Title: COP1 (Coatomer subunit alpha), Saccharomyces cerevisiae

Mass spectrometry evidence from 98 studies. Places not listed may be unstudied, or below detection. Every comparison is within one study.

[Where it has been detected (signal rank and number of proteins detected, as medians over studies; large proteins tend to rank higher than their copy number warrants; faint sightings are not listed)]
cultured cells; no. 420 of 3000 (86 studies, middle half 280 to 550)
meiotic cells; no. 460 of 2600 (1 study)
colonies; no. 480 of 2500 (1 study)

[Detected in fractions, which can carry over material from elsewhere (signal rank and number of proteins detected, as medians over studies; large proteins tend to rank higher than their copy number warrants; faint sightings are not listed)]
cultured cells, ribosomes; no. 120 of 1900 (1 study)
cultured cells, nucleus; no. 210 of 3400 (1 study)
cultured cells, insoluble fraction; no. 290 of 3000 (2 studies, 210 to 370)
cultured cells, soluble fraction; no. 290 of 2700 (3 studies, 290 to 550)
cultured cells, chromatin; no. 390 of 4300 (2 studies, 300 to 490)
cultured cells, monosome fraction F1; no. 190 of 1000 (1 study)
cultured cells, carbonate-washed membranes; no. 350 of 2900 (1 study)
cultured cells, ER membranes, Elo3 immunoisolation; no. 310 of 2100 (1 study)
cultured cells, crude membranes; no. 460 of 3500 (1 study)
cultured cells, polysome fraction F2 (disomes); no. 240 of 920 (1 study)
cultured cells, polysome fraction F3; no. 240 of 840 (1 study)
cultured cells, ER membranes, Rtn1 immunoisolation; no. 340 of 1600 (1 study)
cultured cells, cytosol; no. 530 of 2600 (1 study)
cultured cells, 24,000 g pellet; no. 650 of 3400 (1 study)
cultured cells, 78,000 g pellet; no. 630 of 2800 (1 study)
cultured cells, 12,000 g pellet; no. 930 of 3600 (1 study)
cultured cells, 1,000 g pellet; no. 1200 of 3900 (1 study)

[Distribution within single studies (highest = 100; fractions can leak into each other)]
fractions of cultured cells: ER membranes, Rtn1 immunoisolation 100, whole 66, carbonate-washed membranes 59, crude membranes 44
fractions of cultured cells: 100 kDa filter retentate 100, 50 kDa filter retentate 52, 30 kDa filter retentate 32
fractions of cultured cells: cytosol 100, 24,000 g pellet 77, 78,000 g pellet 66, 1,000 g pellet 58, down to 6,000 g pellet 44

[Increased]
Saccharomyces cerevisiae cells | 42 °C for 60 min vs 25 °C, Hsf1-depleted Msn2/4-deleted cells | 1.5× (n=3)

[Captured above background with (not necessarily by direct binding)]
cytosol fraction of Saccharomyces cerevisiae enriched for sterol-binding proteins, captured with photoreactive clickable cholesterol | UV-crosslinked photoreactive cholesterol pull-down vs non-crosslinked control | 2.2× (n=4)
anti-FLAG pull-downs from Saccharomyces cerevisiae cells | Taf2-Flag pull-down vs untagged strain | 2.4× (n=3)
Xrn1-TAP affinity purifications from Saccharomyces cerevisiae (BY4741 background) vs total cell extracts of Saccharomyces cerevisiae Xrn1-TAP strain (BY4741 background) | Xrn1-TAP eluate vs total cell extract, post-diauxic shift | 5.1× (n=3)
IgG-Sepharose affinity purifications from oleate-grown Saccharomyces cerevisiae cells | Pex18-TPA pull-down vs untagged control pull-down | 16× (n=3)
GFP-Trap pull-downs from baker's yeast cells | Pwp2-GFP pull-down vs GFP alone, both with b2-DHFR clogger induced | 2× (n=4)

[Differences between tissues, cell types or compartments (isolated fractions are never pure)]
high-speed sedimentation fractions of cross-linked lysate of Saccharomyces cerevisiae cells expressing Myc-tagged Tpk3 | pellet vs supernatant fraction, unstressed | 1.9× lower (n=3)